# Vitis vinifera VIT_18s0001g11630 Allene oxide synthase 1, chloroplastic

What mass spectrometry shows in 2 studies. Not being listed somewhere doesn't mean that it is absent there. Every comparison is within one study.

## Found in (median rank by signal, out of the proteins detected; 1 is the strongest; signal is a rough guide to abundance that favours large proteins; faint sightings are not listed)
leaf (Vitis vinifera with Grapevine red blotch virus) [rank 850 of 2400 (1 study)]
young leaf (Vitis vinifera with Grapevine red blotch virus) [rank 1200 of 2400 (1 study)]
young leaf [rank 1300 of 2400 (1 study)]
leaf [rank 1300 of 2300 (1 study)]

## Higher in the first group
veraison vs pre-veraison — berry mesocarp of Niagara Rosada grapevine — 3.7x (n=3)